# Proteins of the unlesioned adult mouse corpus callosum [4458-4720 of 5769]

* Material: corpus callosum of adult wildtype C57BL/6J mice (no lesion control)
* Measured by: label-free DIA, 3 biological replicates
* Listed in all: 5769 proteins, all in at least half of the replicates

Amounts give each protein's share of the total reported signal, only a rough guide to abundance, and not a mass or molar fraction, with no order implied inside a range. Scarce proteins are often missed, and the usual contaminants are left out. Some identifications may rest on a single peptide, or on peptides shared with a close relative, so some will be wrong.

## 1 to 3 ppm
* Abcd2
* Adhfe1
* Ahsg
* Alg11
* Alg5
* Alpl
* Amacr
* Anapc5
* Anapc7
* Ano8
* Anxa1
* Aox1
* Armh3
* Atp5if1
* Atp5mc2/Atp5mc3/Atp5mc1
* Bad
* Bag1
* Banf1
* Bcas2
* Begain
* Bnip3l
* Bsdc1
* Ca11
* Cacnb2
* Cald1
* Carmil1
* Cars2
* Cavin2
* Ccdc43
* Cd2ap
* Cdc37l1
* Cdkn1b
* Cfap52
* Chchd7
* Cherp
* Cnot2
* Cntnap4
* Cntnap5a
* Col1a1
* Cpeb4
* Cpq
* Crppa
* Ctif
* Cybc1
* Ddx21
* Ddx23
* Dennd1a
* Dennd4b
* Dkk3
* Dnajb12
* Dnajc16
* Dnajc8
* Dolk
* Dop1b
* Dym
* Dynlt1
* Dyrk1b
* Efnb2
* Ehd2
* Enpp4
* Eogt
* Epb41l4b
* Ercc4
* Etnk1
* Fads6
* Faim
* Fam114a1
* Fam210b
* Fbln1
* Fbxl18
* Fcgr2
* Fcho2
* Ferry3
* Fez1
* Fga
* Fhit
* Fryl
* Fuom
* Fxyd1
* Fzd7/Fzd2
* Gab1
* Garem1
* Gatb
* Gid8
* Gigyf2
* Glrx2
* Gopc
* Gprasp2
* Grm4
* Grm8
* Gstm2
* Gstt3
* H2bc14/H2bc9/H2bc18/…
* Hbs1l
* Hdac1
* Heatr3
* Hmg20a
* Hmgb2
* Hsbp1
* Hypk
* Ighm
* Igsf11
* Inhca
* Inpp5b
* Ireb2
* Itih5
* Kcnj11
* Kdsr
* Lama1
* Lamtor5
* Ldah
* Lgmn
* Lima1
* Lipt2
* Lmcd1
* Lrp4
* Lsm7
* Ly6c1
* Ly6e
* Maged1
* Map3k10
* Mb21d2
* Meak7
* Mfsd4a
* Mindy2
* Mon1a
* Mrpl11
* Mrpl58
* Mrps14
* Mrps15
* Mup18/Mup17/Mup6/…
* Mzt2
* Naprt
* Nars2
* Nasp
* Ndufv3
* Nelfb
* Neto1
* Neto2
* Npepl1
* Nub1
* Nup210
* Ostc
* Pank1/Pank3
* Pcsk1
* Pdcl3
* Pet117
* Pex1
* Phactr3
* Phf5a
* Pik3r2
* Pkp2
* Pld2
* Plek
* Plekhg5
* Plg
* Pmvk
* Pnn
* Polr2a
* Polr2h
* Ppfia4
* Ppm1l
* Ppp1r12b
* Ppp3cc
* Prcp
* Prpf40a
* Ptgfrn
* Ptprf
* Pxn
* Rabl3
* Rad23a
* Ramac
* Rbbp5
* Rbm17
* Rbm4/Rbm4b
* Rhbdd2
* Rictor
* Rnf20
* Robo1
* Rpa2
* Rpl29
* Rps27
* Rps6ka1
* Rps6kb1
* Rundc3b
* S100a16
* Saal1
* Samd4b
* Samhd1
* Satb2
* Sco2
* Sec61b
* Selenoi
* Serac1
* Serinc3
* Sf3a2
* Sin3a
* Slc22a17
* Slc25a17
* Slc35b4
* Slc4a1
* Slc7a11
* Slc7a4
* Sltm
* Smarcd1
* Smc3
* Smpd4
* Smpdl3b
* Snap23
* Snrpb2
* Snx16
* Soat1
* Sorcs1
* Sparc
* Spin1
* Srp19
* Srrm1
* St8sia3
* Stard5
* Stard7
* Stau1
* Supt4h1a/Supt4h1b
* Susd2
* Tango2
* Tapbp
* Tfip11
* Thbs4
* Timm8a1
* Tlk2
* Tmem120a
* Tmem143
* Tmem160
* Tmem178a
* Tmem201
* Tmem222
* Tmem240
* Tmem63a
* Tmem9
* Tmod3
* Tnfaip8l3
* Tomm7
* Tpd52l1
* Tsc22d4
* Tssc4
* Ttc9
* Tyw5
* Ube2a
* Ube2f
* Unc5a
* Upf3b
* Vps37b
* Vtn
* Vwa1
* Wrnip1
* Wsb2
* Xpo6
* Ylpm1
* Yrdc
* Zdhhc9
* Znf512
* Znf638
* Znf706
* Zw10